# Ifrd2 (Interferon-related developmental regulator 2), Mus musculus [Q9D8U0]

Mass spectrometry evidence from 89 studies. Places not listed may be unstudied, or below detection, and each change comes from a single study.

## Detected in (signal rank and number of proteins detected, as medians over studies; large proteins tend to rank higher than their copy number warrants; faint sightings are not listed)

- IMG microglial cells	rank 1700 of 7700 (2 studies, 1100 to 2200)
- reticulocytes	rank 1000 of 2000 (1 study)
- bone marrow	rank 1900 of 6200 (3 studies, 1600 to 2800)
- AML cells	rank 1800 of 5600 (1 study)
- pancreas	rank 2400 of 7900 (1 study)
- ML-1 cells	rank 3000 of 7100 (1 study)
- spleen	rank 3300 of 7900 (4 studies, 2100 to 5000)
- LM3 cells	rank 3000 of 5800 (1 study)
- T cells	rank 3400 of 7400 (1 study)
- activated B cells	rank 3500 of 7800 (2 studies, 3300 to 3700)
- neuroblastoma tumor	rank 3600 of 8200 (2 studies, 3500 to 3700)
- BV-2 cells	rank 3400 of 7100 (2 studies, 2900 to 3900)
- embryonic stem cells	rank 3000 of 5300 (9 studies, middle half 2700 to 3300)
- immortalized bone marrow-derived macrophages	rank 2700 of 4400 (1 study)
- N9 microglia	rank 3200 of 6300 (1 study)
- Ba/F3 cells	rank 3000 of 5300 (2 studies, 2300 to 3600)
- hematopoietic progenitor cells	rank 3400 of 6600 (1 study)
- CD8+ T cells	rank 3500 of 6700 (5 studies, 2700 to 4300)
- NIH-3T3 cells	rank 3500 of 6800 (1 study)
- neural progenitor cells	rank 3400 of 6300 (1 study)
- preCFU-E bone marrow progenitors	rank 2900 of 4400 (1 study)
- liver	rank 3800 of 7500 (10 studies, middle half 3400 to 4600)
- pluripotent stem cells	rank 3700 of 7000 (1 study)
- lymph node T cells	rank 3700 of 7000 (1 study)
- pelvis	rank 3500 of 6100 (1 study)
- femur	rank 3600 of 6200 (1 study)
- forearm bone	rank 3700 of 6400 (1 study)
- CD4+ T cells	rank 3900 of 7100 (3 studies, 3600 to 5200)
- cytotoxic T cells	rank 3800 of 6400 (4 studies, 3000 to 4200)
- fibroblasts	rank 3400 of 4800 (1 study)
- blood progenitor cells	rank 4500 of 8300 (1 study)
- MH22a cells	rank 3900 of 6300 (1 study)
- kidney	rank 4200 of 6800 (1 study)
- embryonic fibroblasts	rank 4600 of 7700 (3 studies, 2200 to 4700)
- intestinal epithelial cells	rank 4500 of 7300 (1 study)
- Th2 cells	rank 4500 of 7200 (2 studies, 4200 to 4900)
- distal colon	rank 4100 of 6000 (1 study)
- B cells	rank 4700 of 7500 (1 study)
- ileum	rank 4200 of 6100 (1 study)
- stomach	rank 4900 of 8000 (2 studies, 4100 to 5700)
- thymus	rank 5000 of 8000 (1 study)
- pancreatic cancer cells	rank 4900 of 7100 (1 study)
- hepatoma cells	rank 5500 of 8600 (1 study)
- colon	rank 5200 of 7500 (1 study)
- intestine	rank 5500 of 8000 (1 study)

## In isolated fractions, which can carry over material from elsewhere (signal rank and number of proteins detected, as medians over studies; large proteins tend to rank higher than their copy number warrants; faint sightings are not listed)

- neocortex, 80S ribosomes	rank 410 of 2200 (1 study)

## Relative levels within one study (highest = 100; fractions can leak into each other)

- bone marrow 100, spleen 85, gonadal adipose tissue 17, stomach 16, down to subcutaneous white adipose tissue 14
- fractions of 4T1 cells: small extracellular vesicles 100, 2800 g pellet 49, large extracellular vesicles 44, blebbisomes 20

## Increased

- primary B cells from mouse lymph nodes, activated in culture | LPS + IL-4 stimulation vs naive | 3.6× (n=3)
- primary B cells from mouse lymph nodes | activated vs naive | 3.6× (n=3)
- CD19+ B cells sorted from lymph nodes of adult C57BL/6 mice | LPS and IL-4 (24 h) vs naive | 2.9× (n=3)
- B cells purified from lymph nodes of adult C57BL/6 mice | anti-CD40 + IL-4 (40 h) vs naive | 2× (n=3)
- B cells purified from lymph nodes of adult C57BL/6 mice | anti-IgM (40 h) vs naive | 1.9× (n=3)
- B cells purified from lymph nodes of adult C57BL/6 mice | anti-IgM + anti-CD40 (40 h) vs naive | 3.1× (n=3)
- B cells purified from lymph nodes of adult C57BL/6 mice | anti-IgM + anti-CD40 + IL-4 (40 h) vs naive | 3× (n=3)
- B cells purified from lymph nodes of adult C57BL/6 mice | anti-IgM + IL-4 (40 h) vs naive | 2.9× (n=3)
- primary CD4+ T cells from mice transduced with an empty vector | CD3/CD28 activation for 24 h vs non-stimulated, empty vector | 1.5× (n=4)
- primary CD4+ T cells from mice transduced with an empty vector | CD3/CD28 activation for 48 h vs non-stimulated, empty vector | 1.7× (n=4)
- CD8+ T cells from wild-type mice | CD3/CD28 stimulation for 48 h vs not stimulated, Foxk1 knockout | 2.2× (n=4)
- in vitro activated cytotoxic T lymphocytes from mouse, maintained in IL-2 | Usp30 knockout vs wild type, IL-2 maintained | 1.6× (n=4)
- in vitro activated cytotoxic T lymphocytes from mouse, maintained in IL-2 | Usp30 knockout vs wild type, both restimulated with anti-CD3 for 4.5 h plus cycloheximide | 1.6× (n=4)
- mouse embryonic fibroblasts and early iPSC colonies during reprogramming with Yamanaka factors | day 3 vs day 0 of reprogramming, CYLD-deficient | 1.9× (n=3)
- mouse embryonic stem cells (E14TG2a) differentiated towards epiblast-like cells | 72 h of epiblast-like cell induction vs untreated | 1.6× (n=4)
- liver of mice | liver-specific Lonp1 knockout vs wild type | 1.8× (n=3)
- liver of mice | partial hepatectomy vs control | 1.6× (n=7)
- mouse MBEC4 brain microvascular endothelial cells | low arginine vs normal arginine medium, both with DMSO | 1.7× (n=3)
- mouse MBEC4 brain microvascular endothelial cells | low arginine vs normal arginine medium, both with GCN2iB | 1.6× (n=3)
- naive CD4+ T cells purified from spleens of mice | 24 h activation with anti-CD3/CD28 vs resting, young mice | 3.3× (n=3)

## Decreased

- splenic follicular B cells from mice, sorted and activated in culture with anti-IgM and IL-4 for 24 h | Myc knockout vs control | 1.5× (n=3)
- cytoplasmic fraction of bone marrow cells from INR leukemic mice co-cultured with bone marrow endothelial cells | Compound 27 Elovl1 inhibitor (5 days) vs vehicle | 1.6× (n=3)
- C2C12 mouse myoblast cells | Zbed6 knockout vs wild type | 1.7×
- CD8 T cells sorted from lymph nodes of P14 TCR-transgenic mice after in vitro peptide stimulation | PD184352 (2 uM) vs no inhibitor, both GP33-stimulated for 24 h | 2.8× (n=3)
- mouse embryonic fibroblasts and early iPSC colonies during reprogramming with Yamanaka factors | CYLD-deficient vs wild-type, day 3 of reprogramming | 1.7× (n=3)
- mouse embryonic stem cells (E14TG2a) differentiated towards epiblast-like cells | 24 h of epiblast-like cell induction vs untreated | 1.6× (n=4)
- mouse EPP2 pancreatic cancer cells with doxycycline-induced Cas9 | 50 nM rapamycin (40 h) vs DMSO in control cells | 1.5× (n=5)
- mouse EPP2 pancreatic cancer cells with doxycycline-induced Cas9 | 50 nM rapamycin (40 h) vs DMSO in Ctu1 knockout cells | 1.5× (n=5)
- mouse embryonic stem cell-derived gastruloids | 48 h vs 0 h | 2.1× (n=3)
- mouse embryonic stem cell-derived gastruloids | 72 h vs 0 h | 1.6× (n=3)
- mouse embryonic stem cell-derived gastruloids | 120 h vs 0 h | 1.5× (n=3)
- mouse embryonic stem cell-derived gastruloids | 96 h vs 0 h | 2.2× (n=3)
- mouse MBEC4 brain microvascular endothelial cells | GCN2iB vs DMSO, in normal arginine medium | 1.6× (n=3)
- mouse MBEC4 brain microvascular endothelial cells | GCN2iB vs DMSO, in low arginine medium | 1.7× (n=3)
- sorted blood reticulocytes of mice | Ube2h conditional knockout vs wild type | 1.5× (n=3)
- spleen of C57BL/6J mice | 4 weeks vs 1 week of age | 2× (n=10)
- spleen of C57BL/6J mice | 8 weeks vs 4 weeks of age | 2.2× (n=10)
- in vitro polarised CD4+ T cells from spleen and lymph nodes of mice | HDAC1 knockout vs wild type, under classical Th2 polarisation | 1.3× (n=4)

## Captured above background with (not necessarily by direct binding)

- TRAP eluates from hearts of RiboTag mice | HA ribosome pull-down vs control without HA, sham surgery | quantified only in Sham HA (n=4)
- TRAP eluates from hearts of RiboTag mice | HA ribosome pull-down vs control without HA, after transverse aortic constriction | 90× (n=4)